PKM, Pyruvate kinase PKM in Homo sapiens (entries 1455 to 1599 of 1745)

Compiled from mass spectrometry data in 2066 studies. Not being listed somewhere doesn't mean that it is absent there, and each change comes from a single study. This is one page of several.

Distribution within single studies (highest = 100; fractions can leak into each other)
  SK-N-AS cells 100, CAL-33 cells 81, Jurkat cells 46, HEK293T cells 35
  RPE1 cells 100, U2OS cells 82, HCT116 cells 53, HEK293T cells 32
  SNU-387 cells 100, PLC/PRF/5 cells 81, HuH-1 cells 60, Huh7 cells 44, down to HepG2 cells 22
  LPS141 cells 100, NCI-H1975 cells 98, SK-MEL-2 cells 92, A431 cells 84, down to K562 cells 28
  U266 cells extracellular vesicles 100, MM.1S cells extracellular vesicles 38, H929 cells extracellular vesicles 37
  HPAC cells 100, SW1990 cells 65, AsPC-1 cells 48, Panc 10.05 cells 44, down to MIA PaCa-2 cells 28
  SNU-387 cells 100, PLC/PRF/5 cells 81, HuH-1 cells 61, PH5CH-LTm cells 49, down to HepG2 cells 22
  NCI-H1437 cells culture medium 100, NCI-H1975 cells culture medium 76, NCI-H23 cells culture medium 43
  GIN28 cells 100, GIN8 cells 86, GIN31 cells 68, astrocytes 50
  CaOV3 cells 100, NIH:OVCAR-3 cells 89, SK-OV-3 cells 86, KURAMOCHI cells 64, down to A2780 cells 19
  fractions of neural stem cells: cytosol 100, whole 88, nucleus 22
  fractions of DiFi cells: extracellular vesicles 100, heavy extracellular vesicles 10
  NOMO-1 cells 100, MOLM-16 cells 55, K562 cells 43
  fractions of HEK293T cells: whole 100, microsomes 75, REEP5-positive ER membrane vesicles 53
  fractions of HEK293T cells: whole 100, microsomes 58, SEC61b-positive ER membrane vesicles 38

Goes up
  PeS-9 (4 µM, 48 h) vs DMSO vehicle, in human 22Rv1 prostate cancer cells: 1.8x (n=3)
  CR-1-31-B (10 nM, 36 h) vs DMSO, in human A375 melanoma cells: 1.6x (n=4)
  about 31-33 weeks vs about 20 weeks of gestation, in albumin-depleted amniotic fluid from pregnant women: 1.4x (n=7)
  term vs second trimester gestation, in extracellular vesicles isolated from human amniotic fluid: 1.9x (n=6)
  EBV infection (4 days) vs uninfected, in primary B cells isolated from human peripheral blood and cultured: 1.5x (n=3)
  EBV infection (7 days) vs uninfected, in primary B cells isolated from human peripheral blood and cultured: 1.9x (n=3)
  EBV infection (14 days) vs uninfected, in primary B cells isolated from human peripheral blood and cultured: 2.2x (n=3)
  EBV infection (28 days) vs uninfected, in primary B cells isolated from human peripheral blood and cultured: 2.3x (n=3)
  activated platelet-rich plasma vs platelet-poor plasma, in blood plasma fractions of elderly patients after depletion of abundant proteins: 37x (n=32)
  end of surgery vs before surgery, in serum of patients undergoing elective major surgery: 1.8x (n=20)
  first postoperative day vs before surgery, in serum of patients undergoing elective major surgery: 1.8x (n=20)
  triple-negative breast tumor vs matched adjacent non-tumor tissue, in surgically resected breast tissue from patients with triple-negative breast cancer: 1.7x (n=9)
  3D culture vs 2D culture, in human C3A hepatocellular carcinoma cells: 2.2x (n=3)
  SARS-CoV-2 infection (24 h) vs mock, in human Calu-3 cells: 3x (n=3)
  day 25 vs day 0 of differentiation, in human cerebral organoids derived from stem cells: 1.7x (n=4)
  day 43 vs day 0 of differentiation, in human cerebral organoids derived from stem cells: 2.3x (n=4)
  day 70 vs day 0 of differentiation, in human cerebral organoids derived from stem cells: 2.2x (n=4)
  day 120 vs day 0 of differentiation, in human cerebral organoids derived from stem cells: 2.1x (n=4)
  Alzheimer's disease vs healthy controls, in cerebrospinal fluid of older adults: 1.7x (n=10)
  96 h after BCR stimulation vs before stimulation, in primary chronic lymphocytic leukemia B cells from peripheral blood of patients, cultured ex vivo: 1.6x (n=6)
  colon tumour vs non-tumour mucosa, in extracellular vesicles isolated from the interstitium of human colon tissue: 1.9x (n=10)
  DAP5 shRNA knockdown vs non-targeting shRNA, in human H9 embryonic stem cells grown on Matrigel after passage on mouse feeder fibroblasts: 1.5x (n=4)
  polychromatophilic stage vs late basophilic stage, in FACS-sorted erythroid cells from in vitro differentiation of human CD34+ hematopoietic stem and progenitor cells: 1.6x (n=4)
  neoplastic parenchyma vs histologically healthy acinar parenchyma, in microdissected parenchymal regions of pancreas from pancreatic ductal adenocarcinoma patients: 3.1x (n=9)
  5 µM FRB44 vs untreated, in patient-derived GNS166 glioma stem cells cultured as adherent neural stem cell cultures: 1.6x (n=4)
  14 days on 3D PDMS scaffolds vs day 0, in CD34-positive hematopoietic stem cells from mobilized peripheral blood of healthy donors, expanded in vitro: 1.7x (n=4)
  5 µM tebufenpyrad (24 h) vs DMSO solvent control, in culture medium of differentiated human HepaRG cells: 1.8x (n=3)
  10 µM tebufenpyrad (24 h) vs DMSO solvent control, in culture medium of differentiated human HepaRG cells: 2.6x (n=3)
  high-dose deoxynivalenol vs DMSO vehicle, in differentiated human HepaRG hepatocyte-like cells: 1.7x (n=4)
  HNF4A DNA-binding domain deletion vs wild type, at day 9, in hepatic progenitor cells (day 9 of differentiation) derived from human embryonic stem cells: 2.3x (n=4)
  HNF4A SUMO consensus motif mutant (K365R, D367A) vs wild type, at day 9, in hepatic progenitor cells (day 9 of differentiation) derived from human embryonic stem cells: 1.6x (n=4)
  HNF4A DNA-binding domain deletion vs wild type, at day 16, in immature hepatocytes (day 16 of differentiation) derived from human embryonic stem cells: 2.9x (n=4)
  ATRA (10 µM, 72 h) vs no ATRA, wild type, in human HL-60 cells: 1.6x (n=2)
  sodium butyrate (0.5 mM, 5 days) vs undifferentiated, in human HL-60 clone 15 cells: 1.6x (n=4)
  sodium butyrate plus IL-5 (5 days) vs undifferentiated, in human HL-60 clone 15 cells: 1.6x (n=4)
  PHD2 and GSTP1 double knockout vs control, in human HT29 colorectal cancer cells: 1.7x (n=3)
  ionizing radiation-induced senescence vs proliferating cells, in human hTERT RPE-1 retinal pigment epithelial cells: 1.7x (n=4)
  5 uM alpha-amanitin (24 h) vs DMSO control, in secretome (conditioned medium) of human Huh-7 cells: 1.3x (n=2)
  day 7 vs day 0 of differentiation, in human imBMEP-A immortalized bone marrow erythroid progenitor cells: 2.1x (n=8)
  Inflachromene (5 days) vs untreated, in proliferative early-passage human IMR90 lung fibroblasts: 2x (n=3)
  day 1 vs day 0 of neuronal differentiation, in H9 human embryonic stem cells differentiating into induced neurons by NGN2 induction: 1.6x (n=2)
  day 2 vs day 0 of neuronal differentiation, in H9 human embryonic stem cells differentiating into induced neurons by NGN2 induction: 2.4x (n=2)
  day 4 vs day 0 of neuronal differentiation, in H9 human embryonic stem cells differentiating into induced neurons by NGN2 induction: 2.3x (n=2)
  day 6 vs day 0 of neuronal differentiation, in H9 human embryonic stem cells differentiating into induced neurons by NGN2 induction: 2.1x (n=2); this study has 4 more such comparisons
  9 days of differentiation vs undifferentiated iPSCs, in human iPSC-derived NGN2-induced glial-free excitatory neurons (igNeurons) differentiated from iPSCs: 1.7x (n=3)
  day 7 of neuronal induction vs undifferentiated iPSCs, in human iPSC-derived cells carrying doxycycline-inducible NGN2, cultured feeder-free: 2.2x (n=3)
  day 14 of neuronal induction vs undifferentiated iPSCs, in human iPSC-derived cells carrying doxycycline-inducible NGN2, cultured feeder-free: 1.5x (n=3)
  day 3 of neuronal differentiation vs undifferentiated iPSCs, in human KOLF2.1J iPSCs differentiated into neurons in culture: 2x (n=5)
  day 7 of neuronal differentiation vs undifferentiated iPSCs, in human KOLF2.1J iPSCs differentiated into neurons in culture: 22x (n=5)
  day 10 of neuronal differentiation vs undifferentiated iPSCs, in human KOLF2.1J iPSCs differentiated into neurons in culture: 1.7x (n=5)
  day 14 of neuronal differentiation vs undifferentiated iPSCs, in human KOLF2.1J iPSCs differentiated into neurons in culture: 1.6x (n=5)
  day 3 vs day 0 of doxycycline-induced NGN3 differentiation, in human NGN3-inducible iPSC-derived neurons (NGN3m line) differentiated in culture: 2.3x (n=3)
  day 5 vs day 0 of doxycycline-induced NGN3 differentiation, in human NGN3-inducible iPSC-derived neurons (NGN3m line) differentiated in culture: 1.6x (n=3)
  day 4 of differentiation vs day 0 iPSCs, in human Ff-I01 iPSCs differentiated into hepatocyte-like cells in 2D culture: 3.2x (n=2)
  day 7 of differentiation vs day 0 iPSCs, in human Ff-I01 iPSCs differentiated into hepatocyte-like cells in 2D culture: 1.4x (n=3)
  ATP6V1E1 knockdown vs non-targeting control, in lysosomes isolated by Lyso-IP from human K562 CRISPRi cells (total lysosomal extract): 2.2x (n=3)
  chromophobe renal cell carcinoma tumour vs adjacent healthy kidney tissue, in adjacent non-tumour kidney tissue from patients with chromophobe renal cell carcinoma: 3.7x (n=10)
  lymphocyte-rich hepatocellular carcinoma vs adjacent normal tissue, in formalin-fixed paraffin-embedded liver tissue from patients with hepatocellular carcinoma: 1.7x (n=13)
  severe alcohol-related hepatitis vs healthy liver, in RIPA-soluble protein fraction of human liver tissue: 4x (n=11)
  alcohol-related cirrhosis vs healthy liver, in RIPA-soluble protein fraction of human liver tissue: 2.5x (n=11)
  severe alcohol-related hepatitis vs alcohol-related cirrhosis, in RIPA-soluble protein fraction of human liver tissue: 1.6x (n=12)
  severe alcohol-related hepatitis vs healthy liver, in RIPA-insoluble protein fraction of human liver tissue: 2.4x (n=11)
  severe alcohol-related hepatitis vs alcohol-related cirrhosis, in RIPA-insoluble protein fraction of human liver tissue: 1.8x (n=11)
  CL1-5 cell line vs CL1-0 cell line, in membrane proteins from human lung adenocarcinoma cell lines: 1.5x (n=3)
  long-term estrogen deprivation vs parental regular medium, in human MCF7 breast cancer cells: 1.8x (n=3)
  palbociclib (7 days) vs DMSO, in serum-containing medium, in human MDA-MB-231 breast cancer cells: 1.3x (n=2)
  radioresistant vs parental (radiosensitive), in human MDA-MB-231 triple-negative breast cancer cells: 2x (n=3)
  formalin-fixed paraffin-embedded vs fresh frozen preservation, in WHO grade I meningioma tumour tissue from patients: 2.2x (n=8)
  CAF-induced MDSC vs immature dendritic cells, in monocyte-derived myeloid cells from healthy human blood donors: 1.8x (n=3)
  neural progenitor cells vs pluripotent stem cells, in neural progenitor cells differentiated from human induced pluripotent stem cells vs human induced pluripotent stem cells: 1.6x (n=6)
  3D neurosphere culture vs 2D monolayer culture, in iPSC-derived neural stem cells from human donors: 1.3x (n=5)
  day 21 neural stem cells vs day 0 iPSCs, in 3D neural stem cell spheroids derived from human SBAD2 iPSCs by neural induction vs human SBAD2 induced pluripotent stem cells: 1.6x (n=5)
  acinar cell carcinoma vs normal, in formalin-fixed paraffin-embedded pancreas tissue from people: 1.6x (n=9)
  pancreatoblastoma vs normal, in formalin-fixed paraffin-embedded pancreas tissue from people: 2.4x (n=9)
  pancreatic ductal adenocarcinoma vs normal, in formalin-fixed paraffin-embedded pancreas tissue from people: 4.1x (n=9)
  cisplatin-induced drug-resistant cells vs parental, in single human PC3 prostate cancer cells: 2.9x (n=72)
  palbociclib alone (enlarged) vs palbociclib plus Torin1 for 6 days, in human RPE1 cells arrested in G1 with palbociclib: 1.5x (n=3)
  formic acid vs water resuspension of the pellet, in proteinase K-resistant amyloid-enriched pellet from human RT4 bladder cancer cells: 2.8x (n=3)
  4 days vs 0 min of differentiation, in human pluripotent stem cells differentiating into cerebral organoids: 1.7x (n=4)
  8 days vs 0 min of differentiation, in human pluripotent stem cells differentiating into cerebral organoids: 2.7x (n=4)
  MZ1-resistant vs parental, in human SUM159 breast cancer cells: 1.8x (n=4)
  postoperative leakage vs no leakage, day 3 after surgery, in postoperative abdominal drain fluid from patients after pancreatic surgery: 1.6x (n=14)
  chronic vs acute stimulation at day 8, in in vitro stimulated primary human T cells: 1.6x (n=3)
  early-onset Alzheimer's disease vs age-matched cognitively unimpaired younger controls, in post-mortem middle temporal lobe grey matter from human donors: 1.6x (n=11)
  PMA (24 h) vs untreated, in CAPN2 knockout cells, in human CAPN2-knockout THP-1 cells: 1.7x (n=4)
  PMA-differentiated M0 macrophages vs undifferentiated THP-1 monocytes, in PMA-differentiated human THP-1 macrophages vs human THP-1 cells: 3.3x (n=3)
  squamous cell carcinoma vs basal cell carcinoma, in tumour interstitial fluid from human skin tumour biopsies: 1.9x (n=7)
  U266 EVs vs MM.1s EVs, in extracellular vesicles from human U266 multiple myeloma cells vs extracellular vesicles from human MM.1s multiple myeloma cells: 2.7x (n=3)
  reconditioning with whole blood vs decellularized, in tissue-engineered human veins: 1.5x (n=15)

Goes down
  22Rv1 prostate cancer cells vs benign RWPE-1 cells, both in MEM, in human 22Rv1 prostate cancer cells vs human RWPE-1 benign prostate epithelial cells: 2.2x (n=3)
  HIV-1 and SARS-CoV-2 co-infection vs mock, in primary human brain astrocytes cultured from healthy cortical tissue: 1.7x (n=3)
  ARDS vs healthy control, in sorted CD14++CD16- classical blood monocytes of adults: 2.4x (n=4)
  adipogenic differentiation (14 days) vs undifferentiated, in human bone marrow-derived mesenchymal stromal cells expanded in culture: 2.7x (n=5)
  IMT1 (96 h) vs untreated, in cultured human cancer cells: 1.4x (n=5)
  development group (neonates and infants) vs children and adults, in brain microvessels isolated from post-mortem human cortex: 2.3x (n=10)
  wild-type anastellin (30 µM, 24 h) vs untreated, in conditioned basal media from primary human coronary artery smooth muscle cells: 1.6x (n=3)
  L37AY40A mutant anastellin (30 µM, 24 h) vs untreated, in conditioned basal media from primary human coronary artery smooth muscle cells: 1.6x (n=3)
  neurons vs neural progenitor cells, in cortical neurons differentiated from human induced pluripotent stem cells vs neural progenitor cells differentiated from human induced pluripotent stem cells: 1.9x (n=6)
  30 days of differentiation vs undifferentiated stem cells, in human neocortex-derived neuroepithelial stem cell cultures: 1.9x (n=3)
  120 days of differentiation vs undifferentiated stem cells, in human neocortex-derived neuroepithelial stem cell cultures: 1.9x (n=2)
  Barrett's esophagus vs normal esophagus, in esophageal biopsies from humans: 1.7x (n=5)
  MRPS27 knockout vs wild type, in human HEK293 cells: 1.6x (n=4)
  chronic heat stress 39 °C for 1 day vs 37 °C, wild type, in human HEK293T cells: 1.9x (n=3)
  chronic heat stress 39 °C for 4 days vs 37 °C, wild type, in human HEK293T cells: 2.1x (n=3)
  chronic heat stress 39 °C for 4 days vs 37 °C, Hsp90α knockout, in human HEK293T cells: 2.3x (n=3)
  chronic heat stress 39 °C for 4 days vs 37 °C, Hsp90β knockout, in human HEK293T cells: 2x (n=3)
  cPDS vs untreated, in human HEK293T cells: 1.6x (n=5)
  AIFM1 knockout vs wild type, in AIFM1 complex size-exclusion fractions (100-200 kDa) of lysates from human HEK293T cells: 1.7x (n=4)
  serum-free substitute vs fetal bovine serum at seeding, 3 weeks culture, in 3D spheroids of primary human hepatocytes: 2x (n=4)
  MG132 (from 2 h after infection) vs no MG132, in vaccinia virus infection at 12 h, in human HFFF-TERT fibroblasts: 1.4x (n=3)
  PHLDA1 silencing vs control shRNA, in human IMR-32 neuroblastoma cells stably transduced with shRNA lentivirus: 1.7x (n=5)
  induced hepatocytes vs iPSCs, both control, in induced hepatocytes differentiated from human iPSCs in culture vs human induced pluripotent stem cells: 1.5x (n=5)
  iPSC 201B7 vs parental dermal fibroblasts, in human induced pluripotent stem cells 201B7 vs human dermal fibroblasts HDF1388 in culture: 2.2x (n=3)
  day 11 of differentiation vs day 0 iPSCs, in human Ff-I01 iPSCs differentiated into hepatocyte-like cells in 2D culture: 1.7x (n=3)
  day 13 of differentiation vs day 0 iPSCs, in human Ff-I01 iPSCs differentiated into hepatocyte-like cells in 2D culture: 3.2x (n=3)
  day 17 of differentiation vs day 0 iPSCs, in human Ff-I01 iPSCs differentiated into hepatocyte-like cells in 2D culture: 11x (n=2)
  day 21 of differentiation vs day 0 iPSCs, in human Ff-I01 iPSCs differentiated into hepatocyte-like cells in 2D culture: 5.5x (n=3)
  imatinib-resistant ImR vs parental K562, both drug-free, in human K562 chronic myeloid leukemia cells and their imatinib-resistant derivative ImR: 1.8x (n=4)
  hepatocellular carcinoma vs intrahepatic cholangiocarcinoma on normal liver, in fresh-frozen tumour tissue from patients with liver or bile duct cancers: 6.7x (n=6)
  LNCaP prostate cancer cells vs benign RWPE-1 cells, both in MEM, in human LNCaP prostate cancer cells vs human RWPE-1 benign prostate epithelial cells: 1.6x (n=3)
  500 nM brequinar (7 days) vs DMSO, in human PaTu-8902 pancreatic cancer cells: 2.1x (n=3)
  5 uM brequinar (7 days) vs DMSO, in human PaTu-8902 pancreatic cancer cells: 1.9x (n=3)
  long-term zinc treatment vs untreated, in human PC-3 prostate cancer cells: 1.5x (n=3)
  0.22 um filtration vs non-processed, in stimulated whole saliva pooled from healthy adult volunteers: 2.9x (n=3)
  10 µM TBBPS vs DMSO (4 days), in in vitro differentiated human SGBS adipocytes: 1.5x (n=4)
  rosiglitazone vs DMSO (8 days), in in vitro differentiated human SGBS adipocytes: 2.1x (n=3)
  10 µM TBBPS vs DMSO (8 days), in in vitro differentiated human SGBS adipocytes: 2x (n=4)
  10 µM TCBPS vs DMSO (8 days), in in vitro differentiated human SGBS adipocytes: 1.6x (n=4)
  differentiated vs undifferentiated, wild type, in human SH-SY5Y neuroblastoma cells: 1.6x (n=3)
  500 nM decitabine vs untreated, in human SKOV3-IP1 ovarian cancer cells: 1.5x (n=3)